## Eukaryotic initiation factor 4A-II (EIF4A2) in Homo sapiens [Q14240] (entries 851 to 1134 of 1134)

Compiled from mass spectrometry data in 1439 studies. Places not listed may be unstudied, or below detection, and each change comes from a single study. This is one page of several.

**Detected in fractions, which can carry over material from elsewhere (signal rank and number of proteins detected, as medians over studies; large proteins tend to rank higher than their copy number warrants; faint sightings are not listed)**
substantia nigra pars compacta, neuromelanin granules — rank 160 of 1200 (1 study)
bronchial epithelial cells, mucus — rank 320 of 4000 (1 study)
N/TERT keratinocytes, culture medium — rank 140 of 740 (1 study)
cerebral cortex, insoluble fraction — rank 180 of 1200 (1 study)
amniotic mesenchymal stem cells, culture medium — rank 160 of 970 (1 study)
nasal epithelial cells, mucus — rank 330 of 4000 (1 study)
K562 cells, lysosomes — rank 320 of 3700 (1 study)
LNCaP cells, extracellular vesicles — rank 360 of 3800 (1 study)
MRC-5 cells, membranes — rank 180 of 870 (1 study)
T cells, extracellular vesicles — rank 140 of 560 (1 study)
liver, microsomes — rank 380 of 3800 (1 study)
3D bone model, culture medium — rank 310 of 2300 (1 study)
iPSC-derived astrocytes, extracellular vesicles — rank 340 of 2700 (1 study)
HCT116 cells, extracellular vesicles — rank 170 of 630 (1 study)
HBEC34-KT cells, culture medium — rank 470 of 5000 (1 study)
iPSC-derived motor neurons, synaptosomes — rank 390 of 3300 (1 study)
MCF7 cells, extracellular vesicles — rank 350 of 2600 (1 study)
angular gyrus, Sarkosyl-soluble fraction — rank 440 of 4000 (1 study)
WI-26 fibroblasts, culture medium — rank 310 of 2000 (1 study)
Caco-2 cells, culture medium — rank 330 of 2100 (2 studies, 110 to 560)
PC-3 cells, extracellular vesicles — rank 450 of 3600 (1 study)
HEK293F cells, cytoplasm — rank 570 of 5700 (1 study)
spinal cord, insoluble fraction — rank 200 of 690 (1 study)
MEG-01 cells, secretome — rank 380 of 2300 (1 study)
THP-1 macrophages, culture medium — rank 270 of 1200 (1 study)
IMR-90 cells, soluble fraction — rank 670 of 7100 (1 study)
brain, total lysate — rank 270 of 1100 (1 study)
HIPEC cells, extracellular vesicles (Homo sapiens with Human betaherpesvirus 5) — rank 390 of 2300 (1 study)
fibroblasts, culture medium — rank 350 of 1700 (1 study)
HIPEC cells, extracellular vesicles — rank 400 of 2200 (1 study)
fibroblasts, nucleus — rank 700 of 6600 (1 study)
blood, depleted of abundant proteins — rank 290 of 1100 (1 study)
iPSC-derived cortical neurons, insoluble fraction — rank 520 of 3200 (1 study)
white matter, extracellular vesicles — rank 540 of 3500 (1 study)
fibroblasts, nucleus (Homo sapiens with Murine respirovirus) — rank 760 of 6600 (1 study)
fetal cortex cerebroids, cellular CHAPS-soluble fraction — rank 520 of 2700 (1 study)
HUVEC, culture medium — rank 550 of 3100 (1 study)
brain microvascular endothelial cells, extracellular vesicles — rank 470 of 2200 (2 studies, 87 to 850)
fetal cortex cerebroids, soluble ECM fraction — rank 540 of 2800 (1 study)
NCI-H2081 cells, culture medium — rank 390 of 1400 (1 study)
MIA PaCa-2 cells, soluble fraction — rank 470 of 2000 (1 study)
fetal cortex cerebroids, insoluble extracellular matrix fraction — rank 530 of 2500 (1 study)
NCI-H358 cells in decellularized lung scaffold, extracellular matrix extract (Homo sapiens with Rattus norvegicus) — rank 590 of 3000 (1 study)
Jurkat cells, extracellular vesicles — rank 600 of 3100 (2 studies, 310 to 900)
HEK293F cells, sucrose cushion pellet — rank 510 of 2000 (1 study)
HPDE cells, culture medium — rank 510 of 2000 (1 study)
MHCC97L cells, extracellular vesicles — rank 440 of 1500 (1 study)
Expi293F cells, extracellular vesicles — rank 610 of 2900 (1 study)
substantia nigra, neuromelanin granules — rank 490 of 1800 (1 study)
adipocytes, culture medium — rank 470 of 1600 (1 study)
urine, extracellular vesicles — rank 500 of 1700 (1 study)
appendix, lysosome-enriched fraction — rank 560 of 2100 (1 study)
KM12L4a cells, culture medium — rank 650 of 2700 (1 study)
foreskin fibroblasts, cytoplasm — rank 960 of 5900 (1 study)
HT-29 cells, culture medium — rank 580 of 2200 (1 study)
THP-1 cells, culture medium — rank 580 of 2000 (1 study)
LoVo cells, culture medium — rank 610 of 2100 (1 study)
neuroblastoma xenograft, plasma membrane — rank 900 of 4500 (1 study)
kidney organoids, cellular fraction — rank 870 of 4100 (1 study)
pancreatic cancer cell lines, culture medium — rank 880 of 4100 (1 study)
MDA-MB-231 cells, nucleus — rank 940 of 4600 (1 study)
HCT116 cells, culture medium — rank 690 of 2400 (2 studies, 680 to 700)
umbilical vein endothelial cells, mitochondria (Homo sapiens with Acinetobacter baumannii) — rank 710 of 2600 (1 study)
BLaER1 cells, chromatin — rank 980 of 4800 (1 study)
MDA-MB-231 cells, culture medium — rank 770 of 2800 (2 studies, 710 to 820)
SU-DHL-5 cells, chromatin — rank 850 of 3400 (1 study)
angular gyrus, sarkosyl-insoluble fraction — rank 930 of 4000 (1 study)
KE-37 cells, centrosomes — rank 830 of 3000 (1 study)
lung cancer cell lines, culture medium — rank 990 of 4100 (1 study)
pancreatic cancer cell lines, nucleus — rank 820 of 2800 (1 study)
spinal cord, synaptoneurosomes — rank 1200 of 5500 (1 study)
colorectal cancer organoids, culture medium — rank 980 of 3700 (1 study)
HEK293 cells, soluble fraction — rank 1100 of 4200 (1 study)
kidney organoids, extracellular matrix — rank 990 of 3500 (1 study)
LS1034 cells, culture medium — rank 1300 of 5700 (1 study)
pancreatic cancer cell lines, cell surface — rank 1100 of 3600 (1 study)
MDA-MB-231 cells, cytosol — rank 1200 of 4200 (1 study)
HEK293 cells, nucleoplasm — rank 1200 of 4000 (1 study)
rhabdomyosarcoma cells, membranes — rank 1200 of 4500 (1 study)
K562 cells, NP-40-soluble fraction — rank 1400 of 5400 (1 study)
colorectal cancer cell lines, culture medium — rank 1200 of 4100 (1 study)
IMR-90 cells, insoluble fraction — rank 1600 of 7300 (1 study)
brain white matter, myelin — rank 1300 of 4600 (1 study)
Huh7 cells, cytoplasm — rank 1500 of 5700 (1 study)

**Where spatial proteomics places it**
cytosol, including cytoskeleton — HCC827 cells, MCF7 cells, NCI-H322 cells, U251 cells

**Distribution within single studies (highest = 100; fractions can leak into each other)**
thyroid cancer cells 100, pleura cancer cell lines 90, haematopoietic and lymphoid cancer cell lines 71, soft tissue cancer cell lines 67, down to upper aerodigestive tract cancer cell lines 44
BT-20 cells 100, T47D cells 99, HCC1419 cells 89, HCC38 cells 84, down to MCF7 cells 44
HCC2157 cells 100, MDA-MB-453 cells 79, MDA-MB-231 cells 75, MDA-MB-468 cells 64, down to BT-549 cells 48
cortical neurons 100, induced pluripotent stem cells 66, neural progenitor cells 42
induced pluripotent stem cells 100, RKO cells 65, HT-29 cells 46
T47D cells 100, HCC1937 cells 91, BT-20 cells 69, MCF7 cells 16, down to MDA-MB-415 cells 15
HL-60 cells 100, Kasumi-1 cells 87, HEL92.1.7 cells 83, KG-1a cells 73, down to SIG-M5 cells 11
G-361 cells 100, SK-MEL-1 cells 80, RPMI-7951 cells 70, SK-MEL-3 cells 54, down to SH-4 cells 23
MN-60 cells 100, COG-LL-355h cells 70, ALL-PO cells 67, NALL-1 cells 67, down to DND-41 cells 34
COR-L24 cells 100, TT cells 46, KYSE-270 cells 40, SU.86.86 cells 8
HFE cells 100, NUGC cells 50, MKN cells 40
fractions of trophectoderm stem cells: whole 100, extracellular vesicles 33
Jurkat cells 100, SK-N-AS cells 93, HEK293T cells 61, CAL-33 cells 47
LPS141 cells 100, A431 cells 80, SK-MEL-147 cells 78, Jurkat cells 56, down to MCF7 cells 15
SW1990 cells 100, PANC-1 cells 59, MIA PaCa-2 cells 50, HPAC cells 36, down to Panc 10.05 cells 25
Jurkat cells 100, HepG2 cells 91, GAMG cells 57, HEK293 cells 54, down to K562 cells 10
GIN28 cells 100, GIN31 cells 63, astrocytes 59, GIN8 cells 44
GIN28 cells membranes 100, astrocytes membranes 47, GIN31 cells membranes 42, GIN8 cells membranes 34
CaOV3 cells 100, KURAMOCHI cells 78, NIH:OVCAR-3 cells 73, OVSAHO cells 66, down to A2780 cells 24
MOLM-16 cells 100, NOMO-1 cells 45, K562 cells 25
MDA-MB-231 cells 100, MCF10A cells 49, BT-549 cells 43
fractions of HEK293T cells: whole 100, microsomes 74, REEP5-positive ER membrane vesicles 39
fractions of HEK293T cells: whole 100, microsomes 77, SEC61b-positive ER membrane vesicles 30
fractions of MDA-MB-231 cells: small extracellular vesicles 100, large extracellular vesicles 50, blebbisomes 38, motile vesicles 37

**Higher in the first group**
CR-1-31-B (10 nM, 36 h) vs DMSO, in human A375 melanoma cells: 2.5x (n=4)
CR-1-31-B (10 nM, 36 h) vs DMSO, in BRAF-inhibitor-resistant human A375R melanoma cells selected with PLX4032: 1.6x (n=4)
actinomycin D + nutlin-3a vs untreated, in human A549 lung carcinoma cells (lysate): 1.9x (n=3)
RTCB knockout vs non-targeting control, both pre-treated with interferon alpha, in human A549 lung adenocarcinoma cells pre-treated with interferon alpha: 1.6x (n=4)
bleomycin (60 ug/mL, 72 h) vs DMSO control, in human A549 lung adenocarcinoma cells: 2.1x (n=5)
dexamethasone (1 µM, 48 h) vs untreated, in human A549 lung adenocarcinoma cells: 1.8x (n=4)
cisplatin vs dimethylformamide vehicle, in human A549 lung carcinoma cells: 1.6x (n=5)
7 days storage vs immediate processing, citrate tube, in large extracellular vesicles isolated from blood plasma of healthy adults: 3x (n=3)
SARS-CoV-2 infection (24 h) vs mock, in human Calu-3 cells: 1.8x (n=3)
day 70 vs day 0 of differentiation, in human cerebral organoids derived from stem cells: 1.3x (n=4)
day 120 vs day 0 of differentiation, in human cerebral organoids derived from stem cells: 1.3x (n=4)
neurons vs neural progenitor cells, in cortical neurons differentiated from human induced pluripotent stem cells vs neural progenitor cells differentiated from human induced pluripotent stem cells: 2.3x (n=6)
cortical organoids (IDMA medium) vs undifferentiated iPSCs, in 10-week cortical organoids differentiated from human induced pluripotent stem cells vs human induced pluripotent stem cells (UCLiOO017-A-1 line): 1.7x (n=3)
Plasmax vs DMEM culture medium, in human CRL-1620 brain cancer cells: quantified only in Plasmax (n=3)
Plasmax vs EMEM culture medium, in human CRL-1620 brain cancer cells: quantified only in Plasmax (n=3)
conversion into adipocyte-like cells vs non-converted fibroblasts, in normal human dermal fibroblasts cultured in vitro: 1.5x (n=6)
14 days of differentiation (PBS) vs undifferentiated, in human neural stem cells differentiated in culture for 14 days vs human neural stem cells in culture: 1.6x (n=3)
30 days of differentiation vs undifferentiated stem cells, in human neocortex-derived neuroepithelial stem cell cultures: 1.6x (n=3)
60 days of differentiation vs undifferentiated stem cells, in human neocortex-derived neuroepithelial stem cell cultures: 1.6x (n=3)
90 days of differentiation vs undifferentiated stem cells, in human neocortex-derived neuroepithelial stem cell cultures: 2x (n=3)
120 days of differentiation vs undifferentiated stem cells, in human neocortex-derived neuroepithelial stem cell cultures: 1.7x (n=2)
embryoid body differentiation vs undifferentiated stem cells, in embryoid bodies differentiated from human H9 embryonic stem cells vs human H9 embryonic stem cells: 1.6x (n=3)
orthochromatic stage vs polychromatophilic stage, in FACS-sorted erythroid cells from in vitro differentiation of human CD34+ hematopoietic stem and progenitor cells: 1.5x (n=4)
Barrett's esophagus vs normal esophagus, in esophageal biopsies from humans: 1.7x (n=5)
IFNα2a vs untreated, in USP18 knockout, in human HAP1 cells: 1.5x (n=3)
CB039 (24 h) vs DMSO, in human HCT-116 colon cancer cells: 1.6x (n=4)
auxin-induced UPF1 depletion (24 h) vs DMSO, in human HCT116 cells with auxin-inducible degron-tagged UPF1: 1.8x (n=4)
chronic heat stress 39 °C for 1 day vs 37 °C, wild type, in human HEK293T cells: 2.7x (n=3)
chronic heat stress 39 °C for 4 days vs 37 °C, wild type, in human HEK293T cells: 2.8x (n=3)
chronic heat stress 39 °C for 1 day vs 37 °C, Hsp90α knockout, in human HEK293T cells: 2x (n=3)
chronic heat stress 39 °C for 4 days vs 37 °C, Hsp90α knockout, in human HEK293T cells: 3.3x (n=3); this study has 2 more such comparisons
NDUFS2 knockout vs wild type, in human HEK293T cells: 1.9x (n=3)
MG132 vs DMSO in cysteine-free medium, in human HEK293T cells: 2.3x (n=4)
testosterone, follistatin and myokine cocktail combined vs untreated, in human embryonic stem cell-derived skeletal muscle myotubes (GENEA016 line) differentiated in culture: 1.8x (n=3)
follistatin vs untreated, in human embryonic stem cell-derived skeletal muscle myotubes (GENEA016 line) differentiated in culture: 1.7x (n=3)
ATRA (10 µM, 72 h) vs no ATRA, wild type, in human HL-60 cells: 1.6x (n=2)
PHD2 and GSTP1 double knockout vs control, in human HT29 colorectal cancer cells: 1.8x (n=3)
ionizing radiation-induced senescence vs proliferating cells, in human hTERT RPE-1 retinal pigment epithelial cells: 2.4x (n=4)
SARS-CoV infection (48 h) vs mock, in human Huh7 hepatoma cells: 1.4x (n=3)
day 7 vs day 0 of differentiation, in human imBMEP-A immortalized bone marrow erythroid progenitor cells: 3.4x (n=8)
Inflachromene (5 days) vs untreated, in proliferative early-passage human IMR90 lung fibroblasts: 1.7x (n=3)
serum starvation (0.01% FBS, 1 day) vs complete medium, in proliferative early-passage human IMR90 lung fibroblasts: 2x (n=3)
induced hepatocytes vs iPSCs, both control, in induced hepatocytes differentiated from human iPSCs in culture vs human induced pluripotent stem cells: 2x (n=5)
day 8 vs day 0 of neuronal differentiation, in H9 human embryonic stem cells differentiating into induced neurons by NGN2 induction: 1.5x (n=2)
day 10 vs day 0 of neuronal differentiation, in H9 human embryonic stem cells differentiating into induced neurons by NGN2 induction: 1.6x (n=2)
day 12 vs day 0 of neuronal differentiation, in H9 human embryonic stem cells differentiating into induced neurons by NGN2 induction: 1.9x (n=2)
9 days of differentiation vs undifferentiated iPSCs, in human iPSC-derived NGN2-induced glial-free excitatory neurons (igNeurons) differentiated from iPSCs: 2.3x (n=3)
day 40 neurons vs undifferentiated iPSCs, in human iPSC-derived NGN2-induced glial-free excitatory neurons (igNeurons) differentiated from iPSCs: 2.3x (n=3)
day 7 of neuronal differentiation vs undifferentiated iPSCs, in human KOLF2.1J iPSCs differentiated into neurons in culture: 2x (n=5)
day 10 of neuronal differentiation vs undifferentiated iPSCs, in human KOLF2.1J iPSCs differentiated into neurons in culture: 2.7x (n=5)
day 14 of neuronal differentiation vs undifferentiated iPSCs, in human KOLF2.1J iPSCs differentiated into neurons in culture: 2.3x (n=5)
day 21 of neuronal differentiation vs undifferentiated iPSCs, in human KOLF2.1J iPSCs differentiated into neurons in culture: 2.4x (n=5)
day 28 of neuronal differentiation vs undifferentiated iPSCs, in human KOLF2.1J iPSCs differentiated into neurons in culture: 2.3x (n=5)
basal-out suspension culture vs Matrigel culture, both in differentiation medium for 6 days, in human jejunal enteroids derived from adult stem cells: 1.7x (n=4)
apical-out suspension culture vs Matrigel culture, both in differentiation medium for 6 days, in human jejunal enteroids derived from adult stem cells: 1.7x (n=4)
imatinib-resistant ImR vs parental K562, both drug-free, in human K562 chronic myeloid leukemia cells and their imatinib-resistant derivative ImR: 2x (n=4)
LIN28A overexpression vs empty vector, in human K562 cells stably transduced with a lentiviral vector: 1.3x (n=3)
polyomavirus BK nephropathy vs stable graft function control, in formalin-fixed paraffin-embedded kidney transplant biopsies from patients: 4.5x (n=5, technical repeats)
differentiation day 3 (72 h) vs proliferating myoblasts (day -1), in immortalized human KM155C25 skeletal muscle satellite cells: 1.5x (n=3)
differentiation day 4 (96 h) vs proliferating myoblasts (day -1), in immortalized human KM155C25 skeletal muscle satellite cells: 1.6x (n=3)
severe alcohol-related hepatitis vs healthy liver, in RIPA-insoluble protein fraction of human liver tissue: 1.6x (n=11)
MALAT1 knockdown vs negative control, in human LM3 hepatocellular carcinoma cells: 1.6x (n=3)
day 15 of differentiation vs day 0, wild type, in human LUHMES cells differentiated towards neurons in culture: 2.4x (n=3)
CL1-5 cell line vs CL1-0 cell line, in membrane proteins from human lung adenocarcinoma cell lines: 2x (n=3)
fibrotic honeycomb airways vs non-fibrotic control airways, in airway cells laser-microdissected from human lung tissue sections: 1.9x (n=6)
TGF-β1 (10 days) vs untreated, in human MCF10A cells: 1.4x (n=2)
long-term estrogen-deprived (LTED) cells in their own estrogen-free medium vs parental cells in normal medium, in human MCF7 breast cancer cells: 1.6x (n=3)
cisplatin-resistant vs cisplatin-sensitive, in human MDA-MB-231 triple-negative breast cancer cells: 2.1x (n=3)
cisplatin-resistant vs cisplatin-sensitive, in human MDA-MB-231 triple-negative breast cancer cells: 1.5x (n=3)
MDA-MB-231 triple-negative breast cancer cells vs non-tumorigenic MCF-10A cells, in human MDA-MB-231 breast cancer cells vs human MCF-10A breast epithelial cells: 2x (n=9)
formalin-fixed paraffin-embedded vs fresh frozen preservation, in WHO grade I meningioma tumour tissue from patients: 1.5x (n=8)
PMA (96 h) vs untreated, in human MO3.13 oligodendroglial cell line: 2x (n=3)
PMA vs untreated, in human MO3.13 oligodendroglial cell line: 1.6x (n=3)
COX4I1 sgRNA vs control sgRNA, in mitochondria isolated from human MOLM-13 Cas9-expressing leukemia cells: 1.4x (n=3)
extracellular ORF8 (48 h) vs mock, in human monocyte-derived M1 macrophages (M-CSF differentiated, then LPS and IFN-γ for 2 days): 1.7x (n=3)
differentiation time point 10 vs time point 1, in human iPSC-derived patterned motor neurons: 4x (n=2)
baicalein vs control, both stimulated with TGF-β1, in human MRC-5 lung fibroblast cells: 1.7x (n=3)
day 10 vs day 1 of differentiation, without IGF1, in primary human myotubes differentiated in culture from skeletal muscle myoblasts in serum-free medium: 1.7x (n=4)
3D neurosphere culture vs 2D monolayer culture, in iPSC-derived neural stem cells from human donors: 1.5x (n=5)
HPV8 E7 expression vs empty vector, in human N/TERT keratinocytes grown on fibronectin-coated dishes for 96 h: 1.5x (n=6)
ALAS1 sgRNA vs scrambled sgRNA, 6 days after doxycycline, in human OCI-AML3 acute myeloid leukemia cells with doxycycline-induced sgRNA expression: 1.5x (n=4)
day 8 vs day 0 of neuronal induction, 2D culture, in human ReNcell neural stem cells differentiated into neurons: 2x (n=2)
day 18 vs day 0 of neuronal induction, 2D culture, in human ReNcell neural stem cells differentiated into neurons: 2.2x (n=2)
miR-195-5p mimic vs negative control mimic, in human RKO colorectal cancer cells: 1.8x (n=3)
palbociclib 6 days vs 2 days, in human RPE1 cells arrested in G1 with palbociclib: 1.5x (n=3)
retinoic acid (7 days) vs vehicle, in human SH-SY5Y neuroblastoma cells: 1.9x (n=3)
differentiated vs undifferentiated, wild type, in human SH-SY5Y neuroblastoma cells: 1.9x (n=3)
FT671 vs DMSO, undifferentiated, in human SH-SY5Y neuroblastoma cells: 1.8x (n=3)
4 days vs 0 min of differentiation, in human pluripotent stem cells differentiating into cerebral organoids: 1.6x (n=4)
8 days vs 0 min of differentiation, in human pluripotent stem cells differentiating into cerebral organoids: 1.6x (n=4)
hypoxia vs normoxia, both at pH 7.4, in human SW1222 colorectal cancer cells: 2.3x (n=3)
chronic vs acute stimulation at day 8, in in vitro stimulated primary human T cells: 1.5x (n=3)
Semliki Forest virus infection vs mock, in human THP-1 cells: 1.8x (n=4)
PMA-differentiated M0 macrophages vs undifferentiated THP-1 monocytes, in PMA-differentiated human THP-1 macrophages vs human THP-1 cells: 1.7x (n=3)
39 °C vs 37 °C in non-silencing control cells, in human U-2 OS osteosarcoma cells: 1.6x (n=4)

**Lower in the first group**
dBET6-resistant vs parental, in human A1847 ovarian cancer cells: 1.6x (n=4)
auranofin vs untreated control, in human A375 melanoma cells: 2x (n=3)
about 31-33 weeks vs about 26 weeks of gestation, in albumin-depleted amniotic fluid from pregnant women: 1.5x (n=7)
HIV-1 and SARS-CoV-2 co-infection vs mock, in primary human brain astrocytes cultured from healthy cortical tissue: 1.5x (n=3)
EBV infection (14 days) vs uninfected, in primary B cells isolated from human peripheral blood and cultured: 1.3x (n=3)
24 h after induction vs uninduced, both DMSO vehicle, in chromatin fraction of human BLaER1 cells: 1.9x (n=3)
bone marrow (immature) reticulocytes vs circulating reticulocytes, in human bone marrow reticulocytes vs human circulating reticulocytes isolated from peripheral blood: 2.2x (n=4)
1% O2 vs 20% O2 for 7 days, in primary human coronary artery endothelial cells cultured for 7 days: 1.6x (n=5)
STM METTL3 inhibitor vs DMSO, in cultured human cells: 1.4x (n=4)
embryoid bodies vs iPSCs, in embryoid bodies differentiated from human hi12 iPSCs vs human hi12 induced pluripotent stem cells: 1.3x (n=3)
BRG1 knockout after 8 months vs early time point, in human HCT116 colorectal cancer cells: 1.7x (n=2)
E326K GCase overexpression vs empty vector, in human Flp-In T-REx HEK293 cells inducibly expressing V5-FLAG-tagged GCase or empty vector: 1.4x (n=2)
L444P GCase overexpression vs empty vector, in human Flp-In T-REx HEK293 cells inducibly expressing V5-FLAG-tagged GCase or empty vector: 1.4x (n=2)
miR-940 overexpression vs control pre-miR transfection, in human HT-1080 fibrosarcoma cells: 1.7x (n=4)
Ngn2-induced neurons (18 days) vs hiPSCs, in human hiPSC-derived Ngn2-induced neurons vs human hiPSCs: 1.7x (n=2)
lesional vs non-lesional skin of psoriasis patients, in laser-microdissected inner epidermis (excluding stratum corneum) of human skin biopsies: 1.8x (n=8)
lesional psoriasis skin vs healthy control skin, in laser-microdissected inner epidermis (excluding stratum corneum) of human skin biopsies: 1.9x (n=8)
day 4 of differentiation vs day 0 iPSCs, in human Ff-I01 iPSCs differentiated into hepatocyte-like cells in 2D culture: 1.8x (n=2)
day 7 of differentiation vs day 0 iPSCs, in human Ff-I01 iPSCs differentiated into hepatocyte-like cells in 2D culture: 2.7x (n=3)
day 9 of differentiation vs day 0 iPSCs, in human Ff-I01 iPSCs differentiated into hepatocyte-like cells in 2D culture: 1.9x (n=3)
day 11 of differentiation vs day 0 iPSCs, in human Ff-I01 iPSCs differentiated into hepatocyte-like cells in 2D culture: 1.7x (n=3); this study has 2 more such comparisons
PLXNB2 siRNA knockdown vs control siRNA, both as clusters, in human MDA-MB-231 breast cancer cells: 2.2x (n=3)
TR-57 (150 nM, 48 h) vs DMSO vehicle, in human MDA-MB-231 triple-negative breast cancer cells: 1.5x (n=11)
wild-type COX4I1 cDNA vs empty vector, in mitochondria isolated from COX4I1-knockout human MOLM-13 leukemia cells: 1.5x (n=3)
CAF-induced MDSC vs immature dendritic cells, in monocyte-derived myeloid cells from healthy human blood donors: 1.7x (n=3)
pancreatoblastoma vs normal, in formalin-fixed paraffin-embedded pancreas tissue from people: 1.7x (n=9)
pancreatic ductal adenocarcinoma vs normal, in formalin-fixed paraffin-embedded pancreas tissue from people: 1.7x (n=9)
500 nM brequinar (7 days) vs DMSO, in human PaTu-8902 pancreatic cancer cells: 1.5x (n=3)
5 uM brequinar (7 days) vs DMSO, in human PaTu-8902 pancreatic cancer cells: 1.5x (n=3)
long-term zinc treatment vs untreated, in human PC-3 prostate cancer cells: 2.4x (n=3)
enlarged cells vs contact-inhibited cells, both in palbociclib for 6 days, in human RPE1 cells arrested in G1 with palbociclib: 1.5x (n=3)
10 µM TBBPA vs DMSO (8 days), in in vitro differentiated human SGBS adipocytes: 1.7x (n=4)
10 µM TCBPA vs DMSO (8 days), in in vitro differentiated human SGBS adipocytes: 1.7x (n=4)
MZ1-resistant vs parental, in human SUM159 breast cancer cells: 1.7x (n=4)
oxaliplatin vs untreated, both with OGT knockdown, in human SW620 colorectal cancer cells: quantified only in siOGT (n=3)
20 nm ammonium gold nanoparticles (15 µg/mL, 24 h) vs untreated, in undifferentiated human THP-1 monocytic cells: 1.6x (n=3)
2% DMSO vs N2B27 medium without DMSO, in human naive pluripotent stem cells differentiated in 2D culture toward trophectoderm: 1.6x
10 µM ALGERNON (72 h) vs untreated, in human U251 glioblastoma cells: 1.5x (n=3)
temozolomide for 21 days vs untreated, in human U251 glioblastoma cells under continuous temozolomide treatment: 2.2x (n=5)
32 °C vs 37 °C in non-silencing control cells, in human U-2 OS osteosarcoma cells: 4x (n=4)
32 °C vs 37 °C in CPSF6 knockdown cells, in human U-2 OS osteosarcoma cells: 4.2x (n=4)
H2O2 (60 min) vs untreated, in chromatin fraction of human U2OS cells: 2.1x (n=4)

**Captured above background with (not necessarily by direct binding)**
EIF4A2-BirA-FLAG BioID vs empty BirA-FLAG BioID, in human cells expressing BirA-FLAG fusion proteins, biotin-labelled proteins: 1100x (n=2)
EIF4A2-BirA-FLAG BioID vs EGFP-BirA-FLAG BioID, in human cells expressing BirA-FLAG fusion proteins, biotin-labelled proteins: quantified only in EIF4A2 BirA (n=2)
SOX11 antibody pull-down vs IgG control, in anti-SOX11 or IgG co-immunoprecipitations from formaldehyde-crosslinked human Granta-519 mantle cell lymphoma cells: quantified only in Granta SOX11 IP (n=3)
wild-type TTP-APEX2 pull-down vs GFP-APEX2 pull-down, in streptavidin pull-downs of APEX2-labelled proteins from human HEK293 cells expressing APEX2-fused constructs: 2.6x (n=3)
wild-type TTP-APEX2 pull-down vs GFP-APEX2 control, in streptavidin pull-downs of APEX2-labelled proteins from doxycycline-induced human HEK293T cells expressing APEX2 fusion constructs: 3.7x (n=3)
HA-PRRC2B short pull-down vs HA-mCherry control, in anti-HA pull-downs from human HEK293T cells transiently expressing HA-tagged proteins: quantified only in PRRC2B short (n=4)
PRICKLE3 miniTurboID vs miniTurboID alone, in streptavidin pull-downs of biotinylated proteins from human HEK293 T-REx cells expressing miniTurboID-V5: 8.6x (n=5)
SOX11 antibody pull-down vs IgG control, in anti-SOX11 or IgG co-immunoprecipitations from formaldehyde-crosslinked human JeKo-1 mantle cell lymphoma cells: 2.1x (n=3)
STAT1-TurboID vs TurboID-GFP, no IFN-α2, in streptavidin pull-downs of biotinylated proteins from human MRC-5/hTERT lung fibroblasts expressing TurboID fusions: quantified only in STAT1 0 min (n=3)
STAT1-TurboID vs TurboID-GFP, both with IFN-α2 for 20 min, in streptavidin pull-downs of biotinylated proteins from human MRC-5/hTERT lung fibroblasts expressing TurboID fusions: quantified only in STAT1 20 min (n=3)
anti-BCOR pull-down vs rabbit IgG, DMSO-treated cells, in RIME pull-downs from human OCI-Ly7 lymphoma cells: 2.4x (n=4)
probe PP-2 vs parent compound without probe, in biotin-neutravidin enrichments of photo-crosslinked, clicked proteins from human SJSA-1 osteosarcoma cells: 2.1x (n=4)
5' cap0 dsRNA vs 5' hydroxyl dsRNA, in nucleic acid affinity pull-downs from lysates of human THP-1 cells: quantified only in dsRNA-CAP0 (n=4)

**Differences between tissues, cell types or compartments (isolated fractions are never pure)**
anion exchange early peak vs protein extract, in guanidine-HCl extracts of thoracic aortic aneurysm tissue from patients: 1.9x lower (n=3)
anion exchange late peak vs early peak, in guanidine-HCl extracts of thoracic aortic aneurysm tissue from patients: 1.9x higher (n=3)
immune-enriched vs tumor-enriched cellular neighborhood, in archival FFPE triple-negative breast cancer tissue, laser-microdissected cellular neighborhoods: 2.8x lower (n=4)
nucleus vs cytosol, resting cells, in Homo sapiens CD4+ T cells: 3.6x lower (n=3)
membrane/organelle fraction vs cytosol, resting cells, in Homo sapiens CD4+ T cells: 2.8x lower (n=3)
supermeres vs extracellular vesicle pellet, 3D culture, in conditioned medium of human DiFi colorectal cancer cells: 4.2x lower (n=3)
embryonic stem cells vs foreskin fibroblasts, in Homo sapiens: 2.1x higher (n=3)
nuclear vs cytoplasmic fraction, mock-infected, in Homo sapiens foreskin fibroblasts: 6.5x lower (n=3)
HCT116 vs HCT15 cells, both with BSA vehicle, in Homo sapiens: 2.9x lower (n=6)
nuclear fraction vs cytoplasmic fraction, in Homo sapiens HEK293F cells: 5.3x lower (n=4)
microsomes vs cell lysate, in human HEK293T cells expressing cleavable epitope-tagged REEP5: 1.5x lower (n=3)
microsomes vs cell lysate, in human HEK293T cells expressing cleavable epitope-tagged SEC61b: 1.4x lower (n=3)
HT-29 cells vs iPSCs, in Homo sapiens: 2.1x lower (n=3)
Huh-7 Lunet hepatoma cells vs HEK293 cells, in Homo sapiens: 2.9x higher (n=4)
liver sinusoidal endothelial cells vs hepatocytes, in Homo sapiens: 2.4x lower (n=3)
MoVes vs small EVs, in extracellular vesicles from human MDA-MB-231 breast cancer cells: 2.5x lower (n=3)
monocytes vs CD8+ T cells, in Homo sapiens: 6.6x lower (n=4)
nucleus vs cytosol, in human neural stem cells: 1.8x lower (n=4)
ductal organoids vs exocrine tissue, in Homo sapiens: 3x lower (n=2)
RKO cells vs iPSCs, in Homo sapiens: 1.5x lower (n=3)
fast-twitch vs slow-twitch fibers, before training, in Homo sapiens skeletal muscle fibers: 1.6x higher (n=5)
small membrane-bound remnants vs cell lysate, in human SW480 colorectal cancer cells: 1.7x higher (n=3)
small membrane-bound remnants vs cell lysate, in human SW620 colorectal cancer cells: 2x higher (n=3)
extracellular vesicles vs whole cell lysate, in Homo sapiens trophectoderm stem cells: 2.5x lower (n=6)
purified myelin vs white matter homogenate, in Homo sapiens white matter: 4.2x lower (n=2)